Nt5c1a (Cytosolic 5'-nucleotidase 1A), Mus musculus [A3KFX0]

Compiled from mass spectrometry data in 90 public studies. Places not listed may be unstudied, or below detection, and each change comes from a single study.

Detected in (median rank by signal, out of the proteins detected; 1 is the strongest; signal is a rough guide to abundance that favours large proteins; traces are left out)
  muscle — no. 1300 of 3500 (1 study)
  gastrocnemius muscle — no. 1600 of 3800 (4 studies, 1100 to 1900)
  midbrain — no. 1800 of 5100 (1 study)
  tibialis anterior muscle — no. 1300 of 2800 (1 study)
  heart left ventricle — no. 1900 of 5000 (3 studies, 1500 to 2100)
  skeletal muscle — no. 1700 of 3600 (11 studies, middle half 1200 to 2000)
  rectus femoris muscle — no. 1500 of 2700 (1 study)
  left atrium — no. 2200 of 5300 (2 studies, 1800 to 2700)
  right atrium — no. 2300 of 5500 (2 studies, 1800 to 2900)
  right ventricle — no. 2300 of 4900 (3 studies, 1700 to 2800)
  cardiomyocytes — no. 2600 of 5800 (2 studies, 1700 to 3400)
  left ventricle — no. 2400 of 4900 (4 studies, 1800 to 2900)
  cerebellum — no. 2800 of 6300 (6 studies, 2000 to 3400)
  dentate gyrus — no. 2500 of 4700 (1 study)
  diaphragm — no. 2900 of 6100 (1 study)
  soleus muscle — no. 2600 of 4900 (2 studies, 2400 to 2800)
  quadriceps muscle — no. 2100 of 3100 (3 studies, 1300 to 2300)
  heart — no. 2600 of 4600 (19 studies, middle half 2000 to 2700)
  dorsal root ganglion — no. 3800 of 8800 (2 studies, 3700 to 3900)
  thalamus — no. 3900 of 8800 (1 study)
  astrocytes — no. 3500 of 6200 (1 study)
  striatum — no. 3900 of 7200 (4 studies, 2500 to 5800)
  hippocampus — no. 4000 of 6800 (10 studies, middle half 3600 to 4500)
  colon epithelial cells — no. 4300 of 7300 (2 studies, 3900 to 4700)
  brain — no. 4400 of 7400 (11 studies, middle half 4000 to 4600)
  cerebral cortex — no. 4600 of 7800 (2 studies, 4500 to 4800)
  cortex — no. 4300 of 6700 (1 study)
  hypothalamus — no. 4700 of 7100 (2 studies, 4500 to 4900)
  colon — no. 5500 of 8800 (1 study)
  kidney — no. 6800 of 11000 (1 study)

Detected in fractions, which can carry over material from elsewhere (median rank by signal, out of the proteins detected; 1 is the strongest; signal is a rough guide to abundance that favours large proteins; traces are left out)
  heart left ventricle, soluble fraction — no. 1300 of 5500 (1 study)
  gastrocnemius muscle, soluble fraction — no. 1200 of 4300 (1 study)

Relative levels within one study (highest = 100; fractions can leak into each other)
  cerebellum 100, hippocampus 51, cerebral cortex 46
  brain 100, liver 25, kidney 24
  skeletal muscle 100, heart 62, brain 41
  cerebellum 100, tectum 83, striatum 60, hippocampus 57, down to olfactory bulb 36

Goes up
  brain of C57BL/6J mice; 4 weeks vs 1 week of age: 2.8x (n=9)
  EpCAM+ colonic epithelial cells sorted from distal colon of C57BL/6 mice; C. rodentium-attached vs non-attached cells, wild-type infection at 6 dpi: 1.6x (n=3)
  distal colon of mice; treated vs untreated: 1.9x (n=8)

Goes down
  EpCAM+ colonic epithelial cells sorted from distal colon of C57BL/6 mice; wild-type C. rodentium-attached cells (6 dpi) vs uninfected: 1.4x (n=3)
  EpCAM+ colonic epithelial cells sorted from distal colon of C57BL/6 mice; CRM12 C. rodentium-attached cells (6 dpi) vs uninfected: 1.5x (n=3)
  gastrocnemius muscle of adult male mice; COX10 knockout vs wild type: 2.1x (n=3)
  heart tissue of mice; heterozygous Chchd10 mutant knock-in vs wild type: 1.8x (n=4)
  heart of young mice; cardiac-specific Cox10 knockout vs wild type: 1.8x (n=5)
  hearts of mice; AAV wild-type Rbm20 vs PBS, in wild-type mice: 1.5x (n=4)
  intestinal epithelial cells isolated from the colon of mice; wild-type Citrobacter rodentium infection vs uninfected: 1.6x (n=2)
  right ventricle of mice; Pkp2 conditional knockout vs control: 1.6x (n=5)
  tibialis anterior skeletal muscle of adult mice; p300/CBP double knockout (day 5) vs wild type: 1.5x (n=3)

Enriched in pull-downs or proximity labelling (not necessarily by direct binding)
  hearts of adult mice; anti-Yap IP vs IgG control IP: quantified only in Yap IP (n=8)

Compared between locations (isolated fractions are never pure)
  Mus musculus; cerebellum vs frontal cortex: 2.1x higher (n=8)
  Mus musculus; dorsal spinal cord vs dorsal root ganglia: 1.7x lower (n=6)
  Mus musculus; kidney vs brain: 4.3x lower (n=2)
  Mus musculus; liver vs brain: 4x lower (n=2)